== Proteome of bile from human donor livers during normothermic machine perfusion (1 to 324 of 1948) ==

Donor livers, many from extended-criteria donors, were preserved by cold machine perfusion, rewarmed and then perfused at body temperature with an oxygenated, blood-based perfusate to assess whether they were fit for transplantation. Bile produced by the liver during this warm perfusion was collected at several times and its proteins identified. Bile composition during perfusion serves as a readout of bile duct health and liver function.

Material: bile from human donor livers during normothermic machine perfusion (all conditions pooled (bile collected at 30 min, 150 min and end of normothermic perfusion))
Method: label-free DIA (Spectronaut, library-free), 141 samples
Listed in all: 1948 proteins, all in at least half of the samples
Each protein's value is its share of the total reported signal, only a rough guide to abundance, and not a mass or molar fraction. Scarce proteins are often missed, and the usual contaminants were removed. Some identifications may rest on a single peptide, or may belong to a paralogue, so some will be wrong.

1. Hemoglobin subunit beta (HBB) — 13%
2. Hemoglobin subunit alpha (HBA1) — 4.1%
3. Albumin (ALB) — 4.1%
4. Immunoglobulin gamma-1 heavy chain (P0DOX5) — 1.9%
5. Hemopexin (HPX) — 1.7%
6. Alpha-1-antitrypsin (SERPINA1) — 1.7%
7. Fibrinogen beta chain (FGB) — 1.6%
8. Immunoglobulin kappa constant (IGKC) — 1.5%
9. Immunoglobulin alpha-2 heavy chain (P0DOX2) — 1.4%
10. Fibrinogen gamma chain (FGG) — 1.2%
11. Immunoglobulin heavy constant alpha 1 (IGHA1) — 1.1%
12. Carbonic anhydrase 1 (CA1) — 1%
13. Fibrinogen alpha chain (FGA) — 0.87%
14. Haptoglobin (HP) — 0.83%
15. Actin, cytoplasmic 1 (ACTB) — 0.8%
16. Fatty acid-binding protein, liver (FABP1) — 0.76%
17. All-trans-retinol dehydrogenase [NAD(+)] ADH1B (ADH1B) — 0.73%
18. Glutathione S-transferase A1 (GSTA1) — 0.73%
19. Histone H2A type 2-C (H2AC20/H2AC18) — 0.68%
20. Arginase-1 (ARG1) — 0.65%
21. Alpha-1-antichymotrypsin (SERPINA3) — 0.64%
22. Serotransferrin (TF) — 0.62%
23. Immunoglobulin lambda constant 7 (IGLC7) — 0.59%
24. Platelet factor 4 (PF4) — 0.54%
25. Alpha-2-macroglobulin (A2M) — 0.5%
26. Complement C3 (C3) — 0.49%
27. Fructose-bisphosphate aldolase B (ALDOB) — 0.49%
28. Histone H4 (H4C1) — 0.48%
29. Immunoglobulin heavy constant gamma 2 (IGHG2) — 0.46%
30. Aminopeptidase N (ANPEP) — 0.46%
31. C-reactive protein (CRP) — 0.45%
32. Immunoglobulin mu heavy chain (P0DOX6) — 0.45%
33. Alcohol dehydrogenase 1C (ADH1C) — 0.44%
34. Complement C4-A (C4A) — 0.43%
35. Immunoglobulin lambda-1 light chain (P0DOX8) — 0.42%
36. Histone H3.1 (H3C1) — 0.42%
37. Fructose-bisphosphate aldolase C (ALDOC) — 0.38%
38. Histone H2B type 1-J (H2BC11/H2BC17/H2BC3/…) — 0.37%
39. Apolipoprotein A-I (APOA1) — 0.35%
40. Fibrinogen-like protein 1 (FGL1) — 0.33%
41. Carbonic anhydrase 2 (CA2) — 0.33%
42. All-trans-retinol dehydrogenase [NAD(+)] ADH4 (ADH4) — 0.32%
43. Plasma protease C1 inhibitor (SERPING1) — 0.31%
44. Glutathione S-transferase A2 (GSTA2) — 0.3%
45. Keratin, type II cytoskeletal 8 (KRT8) — 0.3%
46. Fibronectin (FN1) — 0.29%
47. Immunoglobulin kappa light chain (P0DOX7) — 0.29%
48. Immunoglobulin heavy constant alpha 2 (IGHA2) — 0.29%
49. Angiotensinogen (AGT) — 0.26%
50. Immunoglobulin kappa variable 2D-29 (IGKV2D-29) — 0.26%
51. Monocyte differentiation antigen CD14 (CD14) — 0.26%
52. Aldo-keto reductase family 1 member C1 (AKR1C1) — 0.25%
53. Clusterin (CLU) — 0.25%
54. Alpha-enolase (ENO1) — 0.25%
55. Complement factor B (CFB) — 0.25%
56. Apolipoprotein B-100 (APOB) — 0.23%
57. Histone H3-7 (H3-7) — 0.23%
58. L-lactate dehydrogenase A chain (LDHA) — 0.22%
59. Annexin A2 (ANXA2) — 0.22%
60. Glutathione S-transferase omega-1 (GSTO1) — 0.21%
61. Annexin A4 (ANXA4) — 0.21%
62. Argininosuccinate synthase (ASS1) — 0.21%
63. Vitronectin (VTN) — 0.2%
64. Peroxiredoxin-2 (PRDX2) — 0.2%
65. Phosphatidylethanolamine-binding protein 1 (PEBP1) — 0.2%
66. Complement component C9 (C9) — 0.2%
67. Profilin-1 (PFN1) — 0.19%
68. Ubiquitin-ribosomal protein eS31 fusion protein (RPS27A) — 0.19%
69. Protein AMBP (AMBP) — 0.19%
70. Selenoprotein P (SELENOP) — 0.18%
71. Exportin-2 (CSE1L) — 0.18%
72. Peroxiredoxin-6 (PRDX6) — 0.18%
73. Methanethiol oxidase (SELENBP1) — 0.17%
74. Isocitrate dehydrogenase [NADP] cytoplasmic (IDH1) — 0.17%
75. Alpha-1B-glycoprotein (A1BG) — 0.17%
76. 2-iminobutanoate/2-iminopropanoate deaminase (RIDA) — 0.17%
77. Alpha-actinin-1 (ACTN1) — 0.17%
78. Alcohol dehydrogenase 1A (ADH1A) — 0.17%
79. Retinaldehyde dehydrogenase 3 (ALDH1A3) — 0.17%
80. Retinal dehydrogenase 2 (ALDH1A2) — 0.17%
81. Prostaglandin reductase 1 (PTGR1) — 0.17%
82. Serum amyloid P-component (APCS) — 0.17%
83. Lipopolysaccharide-binding protein (LBP) — 0.17%
84. Pseudouridylate synthase TRUB2, mitochondrial (TRUB2) — 0.17%
85. Aldehyde dehydrogenase 1A1 (ALDH1A1) — 0.16%
86. Glyceraldehyde-3-phosphate dehydrogenase (GAPDH) — 0.16%
87. Aldehyde dehydrogenase, mitochondrial (ALDH2) — 0.16%
88. Complement factor H (CFH) — 0.16%
89. Immunoglobulin J chain (JCHAIN) — 0.16%
90. Antithrombin-III (SERPINC1) — 0.15%
91. Inter-alpha-trypsin inhibitor heavy chain H4 (ITIH4) — 0.15%
92. Transthyretin (TTR) — 0.15%
93. E3 ubiquitin-protein ligase Midline-1 (MID1) — 0.15%
94. Elongation factor 1-alpha 1 (EEF1A1/EEF1A1P5) — 0.14%
95. Dihydropteridine reductase (QDPR) — 0.14%
96. Immunoglobulin kappa variable 3-11 (IGKV3-11) — 0.14%
97. Inter-alpha-trypsin inhibitor heavy chain H2 (ITIH2) — 0.14%
98. Reticulon-3 (RTN3) — 0.14%
99. Cell adhesion molecule 1 (CADM1) — 0.14%
100. Aspartate aminotransferase, cytoplasmic (GOT1) — 0.13%
101. Fructose-1,6-bisphosphatase 1 (FBP1) — 0.13%
102. Cofilin-1 (CFL1) — 0.13%
103. Ferritin light chain (FTL) — 0.13%
104. L-xylulose reductase (DCXR) — 0.13%
105. 4-hydroxyphenylpyruvate dioxygenase (HPD) — 0.13%
106. Cadherin-related family member 2 (CDHR2) — 0.13%
107. Peroxiredoxin-1 (PRDX1) — 0.12%
108. Malate dehydrogenase, cytoplasmic (MDH1) — 0.12%
109. Keratin, type I cytoskeletal 19 (KRT19) — 0.12%
110. Immunoglobulin heavy constant gamma 3 (IGHG3) — 0.12%
111. Cathepsin D (CTSD) — 0.12%
112. Ceruloplasmin (CP) — 0.12%
113. Polymeric immunoglobulin receptor (PIGR) — 0.12%
114. Leucine-rich alpha-2-glycoprotein (LRG1) — 0.12%
115. Alpha-1-acid glycoprotein 1 (ORM1) — 0.12%
116. Heat shock 70 kDa protein 1A (HSPA1A/HSPA1B) — 0.12%
117. Betaine--homocysteine S-methyltransferase 1 (BHMT) — 0.12%
118. Ribose-5-phosphate isomerase (RPIA) — 0.12%
119. Radixin (RDX) — 0.12%
120. Immunoglobulin kappa variable 3-15 (IGKV3-15) — 0.12%
121. Aldo-keto reductase family 1 member A1 (AKR1A1) — 0.12%
122. Bile salt export pump (ABCB11) — 0.12%
123. Immunoglobulin heavy variable 3-73 (IGHV3-73) — 0.12%
124. Apolipoprotein E (APOE) — 0.11%
125. Galectin-4 (LGALS4) — 0.11%
126. Alpha-2-antiplasmin (SERPINF2) — 0.11%
127. Aldo-keto reductase family 1 member C2 (AKR1C2) — 0.11%
128. Echinoderm microtubule-associated protein-like 4 (EML4) — 0.11%
129. Nicotinamide N-methyltransferase (NNMT) — 0.11%
130. Immunoglobulin kappa variable 3-20 (IGKV3-20) — 0.11%
131. Peptidyl-prolyl cis-trans isomerase A (PPIA) — 0.11%
132. Complement C5 (C5) — 0.1%
133. Heat shock cognate 71 kDa protein (HSPA8) — 0.1%
134. Alpha-2-HS-glycoprotein (AHSG) — 0.1%
135. Afamin (AFM) — 0.1%
136. Cyclin-dependent kinase 18 (CDK18) — 0.1%
137. Sorbitol dehydrogenase (SORD) — 0.1%
138. Flavin reductase (NADPH) (BLVRB) — 0.1%
139. Catalase (CAT) — 0.1%
140. Microtubule-associated tumor suppressor candidate 2 (MTUS2) — 0.1%
141. Heat shock protein HSP 90-alpha (HSP90AA1) — 0.099%
142. Argininosuccinate lyase (ASL) — 0.098%
143. 14-3-3 protein beta/alpha (YWHAB) — 0.098%
144. Aldehyde oxidase (AOX1) — 0.095%
145. Tubulin alpha-1B chain (TUBA1B) — 0.094%
146. Rab GDP dissociation inhibitor beta (GDI2) — 0.094%
147. Histone H2B type 1-K (H2BC12/H2BC12L/H2BC5/…) — 0.094%
148. Pigment epithelium-derived factor (SERPINF1) — 0.089%
149. Tubulin-like protein alpha-4B (TUBA4B) — 0.089%
150. Carbonyl reductase [NADPH] 3 (CBR3) — 0.089%
151. Immunoglobulin heavy constant gamma 4 (IGHG4) — 0.085%
152. Actin, aortic smooth muscle (ACTA2) — 0.084%
153. Carbonyl reductase [NADPH] 1 (CBR1) — 0.083%
154. Histidine-rich glycoprotein (HRG) — 0.083%
155. Glucose-6-phosphate isomerase (GPI) — 0.082%
156. Cell division cycle 5-like protein (CDC5L) — 0.082%
157. Triosephosphate isomerase (TPI1) — 0.082%
158. Ras-related C3 botulinum toxin substrate 1 (RAC1) — 0.082%
159. Immunoglobulin kappa variable 4-1 (IGKV4-1) — 0.081%
160. Liver carboxylesterase 1 (CES1) — 0.081%
161. Carboxymethylenebutenolidase homolog (CMBL) — 0.08%
162. Collagen alpha-3(VI) chain (COL6A3) — 0.08%
163. Glyoxylate reductase/hydroxypyruvate reductase (GRHPR) — 0.08%
164. Complement C1q subcomponent subunit B (C1QB) — 0.08%
165. Kininogen-1 (KNG1) — 0.08%
166. Fumarylacetoacetase (FAH) — 0.08%
167. Transaldolase (TALDO1) — 0.079%
168. Plasminogen (PLG) — 0.079%
169. ATP-binding cassette sub-family C member 2 (ABCC2) — 0.077%
170. Fructose-1,6-bisphosphatase isozyme 2 (FBP2) — 0.077%
171. Cytosolic non-specific dipeptidase (CNDP2) — 0.076%
172. Cystatin-C (CST3) — 0.076%
173. Immunoglobulin heavy variable 3-30 (IGHV3-30/IGHV3-30-5) — 0.076%
174. Peptidyl-prolyl cis-trans isomerase B (PPIB) — 0.075%
175. Cytoplasmic aconitate hydratase (ACO1) — 0.075%
176. Alpha-actinin-4 (ACTN4) — 0.075%
177. Keratin, type II cytoskeletal 7 (KRT7) — 0.075%
178. Adenosylhomocysteinase (AHCY) — 0.075%
179. Nucleoside diphosphate kinase B (NME2) — 0.074%
180. Retinol-binding protein 4 (RBP4) — 0.074%
181. Serine hydroxymethyltransferase, cytosolic (SHMT1) — 0.073%
182. Immunoglobulin heavy variable 3-20 (IGHV3-20) — 0.073%
183. Immunoglobulin heavy variable 3-74 (IGHV3-74) — 0.072%
184. Actin-related protein 2/3 complex subunit 4 (ARPC4) — 0.071%
185. Inter-alpha-trypsin inhibitor heavy chain H1 (ITIH1) — 0.071%
186. Heparin cofactor 2 (SERPIND1) — 0.07%
187. Heat shock protein HSP 90-beta (HSP90AB1) — 0.07%
188. Heat shock-related 70 kDa protein 2 (HSPA2) — 0.07%
189. Phosphoglycerate kinase 1 (PGK1) — 0.07%
190. Sulfotransferase 2A1 (SULT2A1) — 0.068%
191. Aminoacylase-1 (ACY1) — 0.068%
192. Actin, cytoplasmic 2 (ACTG1) — 0.067%
193. Complement C4-B (C4B) — 0.066%
194. C4b-binding protein alpha chain (C4BPA) — 0.064%
195. S-adenosylmethionine synthase isoform type-1 (MAT1A) — 0.064%
196. Cystathionine gamma-lyase (CTH) — 0.064%
197. Transcription factor A, mitochondrial (TFAM) — 0.063%
198. Sulfotransferase 1A1 (SULT1A1) — 0.062%
199. Guanine nucleotide-binding protein G(I)/G(S)/G(T) subunit beta-2 (GNB2) — 0.062%
200. Complement component C6 (C6) — 0.061%
201. Moesin (MSN) — 0.061%
202. Beta-2-glycoprotein 1 (APOH) — 0.061%
203. Immunoglobulin heavy variable 6-1 (IGHV6-1) — 0.061%
204. Glycogen phosphorylase, liver form (PYGL) — 0.061%
205. Immunoglobulin heavy constant mu (IGHM) — 0.061%
206. Triokinase/FMN cyclase (TKFC) — 0.06%
207. Keratin, type I cytoskeletal 18 (KRT18) — 0.059%
208. C-1-tetrahydrofolate synthase, cytoplasmic (MTHFD1) — 0.059%
209. Putative uncharacterized protein CDRT15P3 (CDRT15P3) — 0.059%
210. Ski-like protein (SKIL) — 0.058%
211. Alanine--glyoxylate aminotransferase (AGXT) — 0.058%
212. Aspartate dehydrogenase domain-containing protein (ASPDH) — 0.058%
213. Delta-aminolevulinic acid dehydratase (ALAD) — 0.057%
214. Phosphoglucomutase-1 (PGM1) — 0.057%
215. Putative protein-lysine deacylase ABHD14B (ABHD14B) — 0.057%
216. Syndecan-1 (SDC1) — 0.057%
217. Xanthine dehydrogenase/oxidase (XDH) — 0.057%
218. Gamma-enolase (ENO2) — 0.056%
219. Neutrophil gelatinase-associated lipocalin (LCN2) — 0.056%
220. Homogentisate 1,2-dioxygenase (HGD) — 0.056%
221. Nicotinamide phosphoribosyltransferase (NAMPT) — 0.056%
222. Annexin A11 (ANXA11) — 0.055%
223. Complement factor I (CFI) — 0.055%
224. GTP-binding nuclear protein Ran (RAN) — 0.055%
225. Ubiquitin-conjugating enzyme E2 variant 1 (UBE2V1) — 0.055%
226. Alpha-1-acid glycoprotein 2 (ORM2) — 0.054%
227. Band 3 anion transport protein (SLC4A1) — 0.054%
228. UDP-glucose 6-dehydrogenase (UGDH) — 0.054%
229. Immunoglobulin lambda variable 1-47 (IGLV1-47) — 0.054%
230. Mucin-5B (MUC5B) — 0.054%
231. Gelsolin (GSN) — 0.053%
232. Stomatin (STOM) — 0.053%
233. Cytosolic 10-formyltetrahydrofolate dehydrogenase (ALDH1L1) — 0.053%
234. Tubulin beta-4B chain (TUBB4B) — 0.053%
235. Carboxypeptidase B2 (CPB2) — 0.052%
236. Complement C1r subcomponent (C1R) — 0.052%
237. Zinc-alpha-2-glycoprotein (AZGP1) — 0.052%
238. 6-phosphogluconate dehydrogenase, decarboxylating (PGD) — 0.051%
239. UTP--glucose-1-phosphate uridylyltransferase (UGP2) — 0.051%
240. Complement C1q subcomponent subunit C (C1QC) — 0.05%
241. Serum amyloid A-4 protein (SAA4) — 0.05%
242. Apolipoprotein A-IV (APOA4) — 0.05%
243. Complement C1s subcomponent (C1S) — 0.05%
244. Aldo-keto reductase family 1 member B10 (AKR1B10) — 0.05%
245. Ras-related protein Rap-1b (RAP1B) — 0.049%
246. Ras-related protein Rab-1B (RAB1B) — 0.049%
247. Nuclear factor NF-kappa-B p105 subunit (NFKB1) — 0.049%
248. Parkinson disease protein 7 (PARK7) — 0.048%
249. Elongation factor 2 (EEF2) — 0.048%
250. Immunoglobulin heavy variable 1-2 (IGHV1-2) — 0.048%
251. Serum paraoxonase/arylesterase 1 (PON1) — 0.047%
252. Alcohol dehydrogenase 6 (ADH6) — 0.047%
253. 3-hydroxyanthranilate 3,4-dioxygenase (HAAO) — 0.047%
254. Aldo-keto reductase family 1 member C4 (AKR1C4) — 0.046%
255. Protein-glutamine gamma-glutamyltransferase 2 (TGM2) — 0.046%
256. Immunoglobulin kappa variable 3D-15 (IGKV3D-15) — 0.046%
257. Pantetheinase (VNN1) — 0.046%
258. D-dopachrome decarboxylase (DDT) — 0.046%
259. Immunoglobulin heavy variable 4-34 (IGHV4-34) — 0.045%
260. Filamin-A (FLNA) — 0.044%
261. Fructose-bisphosphate aldolase A (ALDOA) — 0.044%
262. Apolipoprotein A-II (APOA2) — 0.044%
263. Dihydropyrimidinase-related protein 3 (DPYSL3) — 0.044%
264. Cytosol aminopeptidase (LAP3) — 0.044%
265. Transmembrane emp24 domain-containing protein 7 (TMED7) — 0.044%
266. Annexin A5 (ANXA5) — 0.043%
267. Mannosyl-oligosaccharide 1,2-alpha-mannosidase IA (MAN1A1) — 0.043%
268. Probable non-functional immunoglobulin kappa variable 2D-24 (IGKV2D-24/IGKV2-24) — 0.043%
269. Immunoglobulin kappa variable 3D-20 (IGKV3D-20) — 0.043%
270. Bisphosphoglycerate mutase (BPGM) — 0.043%
271. Calpain-1 catalytic subunit (CAPN1) — 0.043%
272. T-complex protein 1 subunit beta (CCT2) — 0.043%
273. 5'-nucleotidase (NT5E) — 0.043%
274. Phosphoglycerate mutase 1 (PGAM1) — 0.042%
275. Annexin A13 (ANXA13) — 0.042%
276. 4-trimethylaminobutyraldehyde dehydrogenase (ALDH9A1) — 0.042%
277. Adenylyl cyclase-associated protein 1 (CAP1) — 0.042%
278. Xaa-Pro dipeptidase (PEPD) — 0.042%
279. Vitamin D-binding protein (GC) — 0.041%
280. L-lactate dehydrogenase B chain (LDHB) — 0.041%
281. Bifunctional epoxide hydrolase 2 (EPHX2) — 0.041%
282. S-formylglutathione hydrolase (ESD) — 0.04%
283. Immunoglobulin heavy variable 3-7 (IGHV3-7) — 0.04%
284. WD repeat-containing protein 1 (WDR1) — 0.04%
285. Spectrin alpha chain, non-erythrocytic 1 (SPTAN1) — 0.04%
286. Ribonuclease 4 (RNASE4) — 0.04%
287. Sodium/potassium-transporting ATPase subunit alpha-1 (ATP1A1) — 0.04%
288. G-protein coupled receptor family C group 5 member C (GPRC5C) — 0.039%
289. Prelamin-A/C (LMNA) — 0.039%
290. 1-phosphatidylinositol 4,5-bisphosphate phosphodiesterase delta-1 (PLCD1) — 0.039%
291. Prothrombin (F2) — 0.039%
292. Serine/threonine-protein phosphatase 2A 65 kDa regulatory subunit A alpha isoform (PPP2R1A) — 0.039%
293. Immunoglobulin heavy variable 3-49 (IGHV3-49) — 0.039%
294. Alanine aminotransferase 1 (GPT) — 0.039%
295. Tubulin beta chain (TUBB) — 0.038%
296. Prolow-density lipoprotein receptor-related protein 1 (LRP1) — 0.038%
297. Myosin-9 (MYH9) — 0.038%
298. Phenazine biosynthesis-like domain-containing protein (PBLD) — 0.038%
299. Macrophage migration inhibitory factor (MIF) — 0.038%
300. Ester hydrolase C11orf54 (C11orf54) — 0.038%
301. Actin, alpha skeletal muscle (ACTA1) — 0.037%
302. Collagen alpha-1(I) chain (COL1A1) — 0.037%
303. Proteasome subunit alpha type-1 (PSMA1) — 0.037%
304. Immunoglobulin heavy variable 3-9 (IGHV3-9/IGHV3-43D) — 0.037%
305. Inter-alpha-trypsin inhibitor heavy chain H3 (ITIH3) — 0.037%
306. ATP synthase F(1) complex subunit beta, mitochondrial (ATP5F1B) — 0.037%
307. Heterogeneous nuclear ribonucleoproteins A2/B1 (HNRNPA2B1) — 0.037%
308. Immunoglobulin lambda variable 3-9 (IGLV3-9) — 0.037%
309. Pyruvate kinase PKLR (PKLR) — 0.036%
310. Destrin (DSTN) — 0.036%
311. Formimidoyltransferase-cyclodeaminase (FTCD) — 0.036%
312. Alcohol dehydrogenase class-3 (ADH5) — 0.036%
313. Transferrin receptor protein 2 (TFR2) — 0.036%
314. Zinc finger protein basonuclin-2 (BNC2) — 0.036%
315. Protein disulfide-isomerase (P4HB) — 0.036%
316. 14-3-3 protein epsilon (YWHAE) — 0.036%
317. Dipeptidyl peptidase 4 (DPP4) — 0.035%
318. Adenine phosphoribosyltransferase (APRT) — 0.035%
319. Purine nucleoside phosphorylase (PNP) — 0.035%
320. ATP-dependent translocase ABCB1 (ABCB1) — 0.035%
321. Eukaryotic initiation factor 4A-I (EIF4A1) — 0.035%
322. Quinone oxidoreductase (CRYZ) — 0.035%
323. Proteasome subunit alpha type-6 (PSMA6) — 0.035%
324. Actin-related protein 2/3 complex subunit 2 (ARPC2) — 0.035%

Hemoglobin, albumin, immunoglobulins, fibrinogen chains, haptoglobin and hemopexin rank near the top, reflecting the plasma and red-cell content of the perfusate that reaches bile in these perfused organs. Hepatocyte cytosolic enzymes such as FABP1, ARG1, ALDOB, ADH1B and GSTA1 are also prominent, together with histones, which fits release from injured liver cells. Bile from healthy livers in the body would be expected to carry far less of these blood proteins. Values are each protein's share of the total protein signal, not absolute amounts. The samples come from 55 livers, each sampled at up to three time points, so they are not independent donors.